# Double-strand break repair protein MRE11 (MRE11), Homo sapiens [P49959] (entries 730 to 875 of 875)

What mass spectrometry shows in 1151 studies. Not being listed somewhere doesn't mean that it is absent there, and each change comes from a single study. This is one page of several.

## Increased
- day 4 vs day 0 of neuronal differentiation [H9 human embryonic stem cells differentiating into induced neurons by NGN2 induction]: 1.7× (n=2)
- day 6 vs day 0 of neuronal differentiation [H9 human embryonic stem cells differentiating into induced neurons by NGN2 induction]: 1.8× (n=2); this study has 2 more such comparisons
- JC polyomavirus infection (day 28) vs mock infection [small extracellular vesicles from the supernatant of human iPSC-derived astrocytes]: quantified only in JCPyV D28 (n=4)
- day 3 of neuronal differentiation vs undifferentiated iPSCs [human KOLF2.1J iPSCs differentiated into neurons in culture]: 1.6× (n=5)
- chronic BRAF-inhibitor resistant vs parental, both DMSO-treated [human K029A melanoma cells]: 1.8× (n=3)
- hepatocellular carcinoma tumor vs adjacent non-tumor tissue [liver tissue from patients with hepatocellular carcinoma]: 2.5× (n=124)
- lymphocyte-rich hepatocellular carcinoma vs adjacent normal tissue [formalin-fixed paraffin-embedded liver tissue from patients with hepatocellular carcinoma]: 2× (n=13)
- pancreatoblastoma vs normal [formalin-fixed paraffin-embedded pancreas tissue from people]: 1.6× (n=9)
- STAU1 knockdown vs control [human RD embryonal rhabdomyosarcoma cells]: 1.6× (n=3)
- semantic dementia vs non-demented controls [laser-microdissected grey matter of temporal cortex from human post-mortem brain]: 1.8× (n=22)

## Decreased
- 22Rv1 prostate cancer cells vs benign RWPE-1 cells, both in MEM [human 22Rv1 prostate cancer cells vs human RWPE-1 benign prostate epithelial cells]: 9.1× (n=3)
- CR-1-31-B (10 nM, 36 h) vs DMSO [BRAF-inhibitor-resistant human A375R melanoma cells selected with PLX4032]: 1.5× (n=4)
- EBV infection (2 days) vs uninfected [primary B cells isolated from human peripheral blood and cultured]: 1.3× (n=3)
- EBV infection (28 days) vs uninfected [primary B cells isolated from human peripheral blood and cultured]: 1.4× (n=3)
- 24 h after induction vs uninduced, both DMSO vehicle [chromatin fraction of human BLaER1 cells]: 1.9× (n=3)
- day 70 vs day 0 of differentiation [human cerebral organoids derived from stem cells]: 1.6× (n=4)
- day 120 vs day 0 of differentiation [human cerebral organoids derived from stem cells]: 1.6× (n=4)
- cortical organoids (IDMA medium) vs undifferentiated iPSCs [10-week cortical organoids differentiated from human induced pluripotent stem cells vs human induced pluripotent stem cells (UCLiOO017-A-1 line)]: 4.4× (n=3)
- cortical organoids (BrainPhys medium) vs undifferentiated iPSCs [10-week cortical organoids differentiated from human induced pluripotent stem cells vs human induced pluripotent stem cells (UCLiOO017-A-1 line)]: 21× (n=3)
- 90 days of differentiation vs undifferentiated stem cells [human neocortex-derived neuroepithelial stem cell cultures]: 1.6× (n=3)
- BRG1 knockout after 8 months vs early time point [human HCT116 colorectal cancer cells]: 1.5× (n=2)
- ionizing radiation-induced senescence vs proliferating cells [human hTERT RPE-1 retinal pigment epithelial cells]: 1.8× (n=4)
- Inflachromene (5 days) vs untreated [proliferative early-passage human IMR90 lung fibroblasts]: 1.9× (n=3)
- day 60 vs day 5 of maturation, wild type [human iPSC-derived cardiomyocytes]: 2.2× (n=3)
- day 60 vs day 5 of maturation, cTnC D65A mutant [human iPSC-derived cardiomyocytes]: 1.7× (n=3)
- day 21 of neuronal differentiation vs undifferentiated iPSCs [human KOLF2.1J iPSCs differentiated into neurons in culture]: 1.8× (n=5)
- day 28 of neuronal differentiation vs undifferentiated iPSCs [human KOLF2.1J iPSCs differentiated into neurons in culture]: 2.6× (n=5)
- day 5 vs day 3 of doxycycline-induced NGN3 differentiation [human NGN3-inducible iPSC-derived neurons (NGN3m line) differentiated in culture]: 1.6× (n=3)
- day 13 of differentiation vs day 0 iPSCs [human Ff-I01 iPSCs differentiated into hepatocyte-like cells in 2D culture]: 1.4× (n=3)
- day 17 of differentiation vs day 0 iPSCs [human Ff-I01 iPSCs differentiated into hepatocyte-like cells in 2D culture]: 1.6× (n=2)
- day 21 of differentiation vs day 0 iPSCs [human Ff-I01 iPSCs differentiated into hepatocyte-like cells in 2D culture]: 1.4× (n=3)
- apical-out suspension culture vs Matrigel culture, both in differentiation medium for 6 days [human jejunal enteroids derived from adult stem cells]: 1.7× (n=4)
- ATP6V1E1 knockdown vs non-targeting control [lysosomes isolated by Lyso-IP from human K562 CRISPRi cells (total lysosomal extract)]: 1.7× (n=3)
- formalin-fixed paraffin-embedded vs fresh frozen preservation [WHO grade I meningioma tumour tissue from patients]: 1.5× (n=8)
- PC3 prostate cancer cells vs benign RWPE-1 cells, both in MEM [human PC3 prostate cancer cells vs human RWPE-1 benign prostate epithelial cells]: 2× (n=3)
- signet ring carcinoma cells vs non-cancerous epithelial cells [laser-microdissected cells from formalin-fixed prostate tissue of a patient with signet ring cell carcinoma]: 1.6× (n=3)
- day 8 vs day 0 of neuronal induction, 2D culture [human ReNcell neural stem cells differentiated into neurons]: 1.8× (n=2)
- day 18 vs day 0 of neuronal induction, 2D culture [human ReNcell neural stem cells differentiated into neurons]: 1.6× (n=2)
- day 8 vs day 0 of neuronal induction, 3D culture [human ReNcell neural stem cells differentiated into neurons]: 1.4× (n=2)
- day 18 vs day 0 of neuronal induction, 3D culture [human ReNcell neural stem cells differentiated into neurons]: 1.5× (n=2)
- FT671 vs DMSO, undifferentiated [human SH-SY5Y neuroblastoma cells]: 1.8× (n=3)
- retinoic acid in 10% FBS for 6 days vs undifferentiated [human SH-SY5Y neuroblastoma cells]: 1.5× (n=3)
- H2O2 (60 min) vs untreated [chromatin fraction of human U2OS cells]: 1.7× (n=4)
- reconditioning with whole blood vs decellularized [tissue-engineered human veins]: 1.3× (n=15)
- aging vs control [human WI-38 fibroblast cells]: 1.5×

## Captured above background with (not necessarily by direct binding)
- FLAG-RSK3 pull-down vs empty FLAG vector pull-down [anti-FLAG pull-downs from human 293GP cells]: quantified only in FLAG-RSK3 (n=3)
- ARNTL pull-down vs IgG, enzalutamide-resistant 42D cells [RIME pull-downs from human 42D enzalutamide-resistant prostate cancer cells]: 3.3× (n=4)
- BirA*-TLK2 pull-down vs BirA* alone [streptavidin pull-downs of biotinylated proteins from human AD-293 cells transiently expressing BirA* fusions, grown with biotin]: 2.3× (n=9)
- TurboID-KCNK3 pull-down vs YFP or empty-vector control [streptavidin pull-downs of biotinylated proteins from human cells expressing TurboID constructs]: quantified only in TurboID-KCNK3 (n=4)
- IQGAP3 promoter region 1 DNA pull-down vs control pull-down [biotinylated DNA pull-downs from nuclear extracts of human glioblastoma stem cells]: quantified only in promoter region 1 (n=2)
- IQGAP3 promoter region 2 DNA pull-down vs control pull-down [biotinylated DNA pull-downs from nuclear extracts of human glioblastoma stem cells]: quantified only in promoter region 2 (n=2)
- TurboID-PARP7 pull-down vs parental cells without TurboID [streptavidin pull-downs of biotinylated proteins from human HAP1 cells]: quantified only in TurboID-PARP7 (n=3)
- P44L HA-N-MYC pull-down vs control pull-down [anti-HA pull-downs from human HEK293 cells]: 3.1× (n=2)
- EPOP wild-type pull-down vs GFP alone [anti-FLAG pull-downs from human HEK293 cells stably expressing FLAG-HA-EPOP vs anti-FLAG pull-downs from human HEK293 cells stably expressing FLAG-HA-GFP]: 2.8× (n=4)
- EPOP L40A pull-down vs GFP alone [anti-FLAG pull-downs from human HEK293 cells stably expressing FLAG-HA-EPOP vs anti-FLAG pull-downs from human HEK293 cells stably expressing FLAG-HA-GFP]: 3.8× (n=4)
- EPOP C-terminal mutant pull-down vs GFP alone [anti-FLAG pull-downs from human HEK293 cells stably expressing FLAG-HA-EPOP vs anti-FLAG pull-downs from human HEK293 cells stably expressing FLAG-HA-GFP]: 9.6× (n=4)
- BioID2-RPA1 pull-down vs parental cells without bait, untreated [streptavidin pull-downs of biotinylated proteins from human HEK293 Flp-In T-REx cells]: quantified only in RPA1 untreated (n=3)
- BioID2-RPA3 pull-down vs parental cells without bait, untreated [streptavidin pull-downs of biotinylated proteins from human HEK293 Flp-In T-REx cells]: quantified only in RPA3 untreated (n=3)
- BirA-RAD18 vs BirA control, both UV-exposed with biotin [streptavidin pull-downs from human HEK-293 cells expressing AP-ubiquitin and BirA constructs]: 2.3× (n=3)
- HA-miniTurboID-DPP9 S730A pull-down vs cells without bait, both with thapsigargin [streptavidin pull-downs of biotinylated proteins from human HEK293 DPP9 knockout Flp-In T-REx cells]: 6.6× (n=2)
- hydroxylamine-treated (S-palmitoylated protein enrichment) vs no hydroxylamine control [acyl-biotin exchange streptavidin pull-downs from human HEK293 cells]: 8.2× (n=4)
- YAP1 antibody IP in parental cells vs YAP1 antibody IP in YAP1 knockout cells [endogenous immunopurifications from human HEK293A cells]: 2.4× (n=3)
- Myc-BirA*-PARP-7 proximity labeling vs GFP-PARP-7 control [NeutrAvidin pull-downs of biotinylated proteins from human HEK293T cells overexpressing PARP-7 fusion proteins]: quantified only in BirA*-PARP-7 (n=2)
- ZBTB11-GFP pull-down vs GFP alone [anti-GFP chromatin pull-downs from human HEK293T cells with doxycycline-induced GFP-tagged protein]: quantified only in ZBTB11-GFP (n=2)
- ZBTB7A-GFP pull-down vs GFP alone [anti-GFP chromatin pull-downs from human HEK293T cells with doxycycline-induced GFP-tagged protein]: quantified only in ZBTB7A-GFP (n=2)
- TurboID-FOXQ1 pull-down vs TurboID alone [streptavidin pull-downs from human HEK293T cells expressing TurboID, treated with biotin]: 4.5× (n=4)
- miniTurbo-CSNK1G1 (30 min biotin) vs miniTurbo-V5 alone (60 min biotin) [streptavidin pull-downs from human HEK293T cells]: 5.6× (n=3)
- miniTurbo-CSNK1G2 (30 min biotin) vs miniTurbo-V5 alone (60 min biotin) [streptavidin pull-downs from human HEK293T cells]: 3.1× (n=3)
- miniTurbo-CSNK1G3 (30 min biotin) vs miniTurbo-V5 alone (60 min biotin) [streptavidin pull-downs from human HEK293T cells]: 2.9× (n=3)
- BioID1-LRRK2 pull-down vs BioID1 tag alone [BioID1 streptavidin pull-downs from human HEK293T cells]: 2× (n=8)
- BioID2-LRRK2 pull-down vs BioID2 tag alone [BioID2 streptavidin pull-downs from human HEK293T cells]: 7.4× (n=9)
- BBS6-GFP pull-down vs GFP alone [anti-GFP pull-downs from human HEK293T cells transfected with GFP constructs]: quantified only in BBS6 bait (n=4)
- CDK5RAP2 pull-down vs no-antibody control, both nocodazole-treated [centrosome-bait immunoprecipitates from iPSC-derived human neural stem cells (day 15)]: quantified only in CDK5RAP2 nocodazole (n=4)
- GFP-USP7 pull-down vs GFP alone [anti-GFP pull-downs from human K562 cells]: quantified only in GFP-USP7 (n=3)
- ARNTL pull-down vs IgG, cells in FBS [RIME pull-downs from human LNCaP prostate cancer cells]: 2.7× (n=4)
- ERα-Flag BAR without doxycycline vs with doxycycline (ERα-Flag silenced) [anti-Flag BAR pull-downs from human MCF7-Tet-Off cells with inducible ERα-Flag]: 3.8× (n=3)
- TRIM24 pull-down vs IgG [RIME pull-downs from human MCF-7 cells]: quantified only in MCF-7 TRIM24 (n=4)
- Tks5-BirA* pull-down vs BirA* alone pull-down [avidin pull-downs of biotinylated proteins from human MDA-MB-231 breast cancer cells stably expressing BirA* fusions, grown on gelatin with biotin]: 190× (n=2)
- DeltaPX-Tks5-BirA* pull-down vs BirA* alone pull-down [avidin pull-downs of biotinylated proteins from human MDA-MB-231 breast cancer cells stably expressing BirA* fusions, grown on gelatin with biotin]: 150× (n=2)
- NBS1 pull-down vs control pull-down, untreated [anti-FLAG pull-downs from human MDA-MB-231 cells]: quantified only in NBS1 (n=3)
- IFNAR2-TurboID vs Lyn11-GFP-TurboID, no IFN-α2 [streptavidin pull-downs of biotinylated proteins from human MRC-5/hTERT lung fibroblasts expressing TurboID fusions]: 6× (n=3)
- IFNAR2-TurboID vs Lyn11-GFP-TurboID, both with IFN-α2 for 20 min [streptavidin pull-downs of biotinylated proteins from human MRC-5/hTERT lung fibroblasts expressing TurboID fusions]: 5.2× (n=3)
- IFNAR2-TurboID vs Lyn11-GFP-TurboID, both with IFN-α2 for 60 min [streptavidin pull-downs of biotinylated proteins from human MRC-5/hTERT lung fibroblasts expressing TurboID fusions]: 6.7× (n=3)
- IRF9-TurboID vs TurboID-GFP, both with IFN-α2 for 20 min [streptavidin pull-downs of biotinylated proteins from human MRC-5/hTERT lung fibroblasts expressing TurboID fusions]: 2.9× (n=3)
- IRF9-TurboID vs TurboID-GFP, both with IFN-α2 for 120 min [streptavidin pull-downs of biotinylated proteins from human MRC-5/hTERT lung fibroblasts expressing TurboID fusions]: 2.7× (n=3)
- BirA-KINDLIN3 vs wild type, both with biotin [streptavidin pull-downs from human NB4 promyelocytic leukemia cells differentiated with ATRA for 7 days]: 5.5× (n=3)
- BirA-KINDLIN3 vs wild type, both without added biotin [streptavidin pull-downs from human NB4 promyelocytic leukemia cells differentiated with ATRA for 7 days]: 4× (n=3)
- TurboID-PML wild type vs TurboID alone, both with arsenic trioxide [streptavidin pull-downs from human U2OS cell lines stably expressing TurboID constructs]: 2.6× (n=3)
- YFP-PML pull-down vs wild-type control pull-down, both treated with 1 uM arsenic for 2 h [anti-GFP nanobody pull-downs from nuclear extracts of human U2OS cells]: 3.7× (n=4)
- TRF2 ChIP vs IgG ChIP [anti-TRF2 ChIP from crosslinked human U2OS cells vs anti-IgG ChIP from crosslinked human U2OS cells]: quantified only in TRF2 ChIP (n=4)
- SUMO2/3 pull-down vs IgG control pull-down, vehicle-treated [RIME chromatin pull-downs from human VCaP cells]: 22× (n=3)

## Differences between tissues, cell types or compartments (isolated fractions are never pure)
- late vs early endosomes, infected without amphotericin B [Homo sapiens A549 cells]: 1.5× higher (n=3)
- isolated cerebral vessels vs bulk cortical tissue [cortical brain tissue of healthy adult humans]: 6× higher (n=4)
- cortical plate vs ventricular zone [microdissected layers of human developing neocortex]: 2.3× lower (n=4, technical repeats)
- nucleus vs cytoplasm in mock-infected cells [Homo sapiens cultured cells]: 18× higher (n=4)
- embryonic stem cells vs foreskin fibroblasts [Homo sapiens]: 2.8× higher (n=3)
- fibroblastic foci vs IPF alveoli [laser-capture microdissected formalin-fixed lung tissue from humans]: 15× lower (n=12)
- foreskin fibroblasts vs H9 embryonic stem cells [Homo sapiens]: 1.3× lower (n=3)
- nuclear vs cytoplasmic fraction, mock-infected [Homo sapiens foreskin fibroblasts]: 5.6× higher (n=3)
- HCT116 vs HCT15 cells, both with BSA vehicle [Homo sapiens]: 3.6× lower (n=6)
- nuclear fraction vs cytoplasmic fraction [Homo sapiens HEK293F cells]: 2.7× higher (n=4)
- microsomes vs cell lysate [human HEK293T cells expressing cleavable epitope-tagged REEP5]: 1.3× lower (n=3)
- HT-29 cells vs iPSCs [Homo sapiens]: 2× higher (n=3)
- Huh-7 Lunet hepatoma cells vs HEK293 cells [Homo sapiens]: 2.5× lower (n=4)
- hiPS cells vs HEK293 cells, both carrying inducible KRAB-dCas9 [Homo sapiens]: 2× lower (n=3)
- neurites vs somata, wild-type ZNF804A [Homo sapiens iPSC-derived cortical neurons]: 2.2× lower (n=5)
- KURAMOCHI vs NIHOVCAR3 cells [Homo sapiens]: 1.6× higher (n=6)
- CD44-negative GLAST-negative oligodendrocyte-like cells vs CD44-positive GLAST-positive astrocyte-like cells [sorted cells of the IDH1-mutant astrocytoma-derived line LGG275 after growth factor withdrawal]: 2× higher (n=3)
- MCF-7 vs HEK293 cells [Homo sapiens]: 1.8× lower (n=3)
- MoVes vs small EVs [extracellular vesicles from human MDA-MB-231 breast cancer cells]: 6.8× lower (n=3)
- hSYN1::dTomato+ neurons vs SOX2::EGFP+ progenitors at day 40 [Homo sapiens]: 1.5× lower (n=3)
- hSYN1::dTomato+ neurons vs SOX2::EGFP+ progenitors at day 60 [Homo sapiens]: 1.5× lower (n=3)
- hSYN1::dTomato+ neurons vs SOX2::EGFP+ progenitors at day 90 [Homo sapiens]: 1.5× lower (n=3)
- hSYN1::dTomato+ neurons vs SOX2::EGFP+ progenitors at day 120 [Homo sapiens]: 1.5× lower (n=3)
- stroma vs tumor epithelium [Homo sapiens]: 2× lower (n=15)
- RKO cells vs iPSCs [Homo sapiens]: 1.5× lower (n=3)
- SCC-25 cells vs HSC-6 cells [Homo sapiens]: 4.1× lower (n=3)

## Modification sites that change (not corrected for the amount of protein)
- K360 acetylation (P49959): MS-275 (3 µM, 24 h) vs untreated [human HAP1 cells]: 1.4× higher (n=3)
- K609 acetylation (P49959): KANSL2 knockout vs wild type [human JJN3 multiple myeloma cells]: 2.1× lower (n=4)
- K673 acetylation (P49959): KANSL2 knockout vs wild type [human JJN3 multiple myeloma cells]: 1.5× lower (n=4)
- S275 phosphorylation (P49959): 30 min anti-IgM stimulation vs unstimulated, both with DMSO solvent [human BL-2 Burkitt lymphoma cells]: 1.4× higher (n=2)
- S602 phosphorylation (P49959): DYRK1A(WT)-SFB overexpression vs parental [human RPE-1 retinal pigment epithelial cells]: 1.7× lower (n=4)
- S602 phosphorylation (P49959): kinase-dead DYRK1A(K188R)-SFB vs wild-type DYRK1A-SFB overexpression [human RPE-1 retinal pigment epithelial cells]: 1.8× higher (n=4)
- S619 phosphorylation (P49959): 10% serum (10 min) vs untreated [human DLD-1 cells]: 2.9× higher (n=4)
- S619 phosphorylation (P49959): glucagon vs vehicle [human hepatocellular carcinoma cells, phosphopeptide-enriched]: quantified only in glucagon (n=4)
- S619 phosphorylation (P49959): okadaic acid vs untreated [human retinal pigment epithelial cells]: 4.3× higher (n=3)
- S641 phosphorylation (P49959): CRP-XL (10 µg/ml, 5 min) vs resting [washed blood platelets from healthy adult volunteers]: 1.4× lower (n=5)
- S649 phosphorylation (P49959): CRP-XL (10 µg/ml, 5 min) vs resting [washed blood platelets from healthy adult volunteers]: 1.5× lower (n=5)
- S649 phosphorylation (P49959): USP7 inhibitor (2 h) vs untreated [human retinal pigment epithelial cells]: 1.4× higher (n=3)
- S649 phosphorylation (P49959): USP7 inhibitor (4 h) vs untreated [human retinal pigment epithelial cells]: 1.3× higher (n=2)
- S649 phosphorylation (P49959): 2 µM rosiglitazone vs solvent control [differentiated human SGBS adipocytes at day 12]: 1.8× higher (n=4)
- S649 phosphorylation (P49959): hypoxia and glucose deprivation vs normoxia and glucose-replete [human T24 bladder cancer cells]: 9.5× higher (n=3)
- S667 phosphorylation (P49959): vvDD-IL2 vaccinia virus infection vs mock [human PANC-1 pancreatic carcinoma cells]: 2.2× higher (n=4)
- S668 phosphorylation (P49959): 30 min anti-IgM stimulation vs unstimulated, both with DMSO solvent [human BL-2 Burkitt lymphoma cells]: 2.8× higher (n=2)
- S668 phosphorylation (P49959): USP7 inhibitor (4 h) vs untreated [human retinal pigment epithelial cells]: 1.5× higher (n=2)
- S668 phosphorylation (P49959): okadaic acid vs untreated [human retinal pigment epithelial cells]: 5.6× higher (n=3)
- S676 phosphorylation (P49959): vvDD-IL2 vaccinia virus infection vs mock [human PANC-1 pancreatic carcinoma cells]: 2.8× higher (n=4)
- S676 phosphorylation (P49959): copanlisib (24 h) vs vehicle control (24 h) [human pancreatic ductal adenocarcinoma cells]: 2.6× lower (n=3)
- S676 phosphorylation (P49959): copanlisib plus subasumstat (24 h) vs vehicle control (24 h) [human pancreatic ductal adenocarcinoma cells]: 2.1× lower (n=3)
- S678 phosphorylation (P49959): CT45 siRNA vs control siRNA, carboplatin [human 59M ovarian cancer cells]: 2.2× lower (n=4)
- S681 phosphorylation (P49959): 10% serum (10 min) vs untreated [human ML-1 cells]: 2× higher (n=4)
- S681 phosphorylation (P49959): vvDD-IL2 vaccinia virus infection vs mock [human PANC-1 pancreatic carcinoma cells]: 1.4× higher (n=4)
- S688 phosphorylation (P49959): 14H SGK inhibitor vs DMSO, both with IGF1 [human HEK293 cells]: 1.4× lower (n=3)
- S688 phosphorylation (P49959): DYRK1A(WT)-SFB overexpression vs parental [human RPE-1 retinal pigment epithelial cells]: 1.3× lower (n=4)
- S688 and/or S689 phosphorylation (P49959): 2 µM rosiglitazone vs solvent control [differentiated human SGBS adipocytes at day 12]: 1.7× higher (n=4)
- S702 phosphorylation (P49959): doxycycline-induced KRAS G12D vs vehicle [human iPSC-derived alveolar epithelial type 2 cells carrying doxycycline-inducible KRAS G12D]: 1.4× lower (n=4)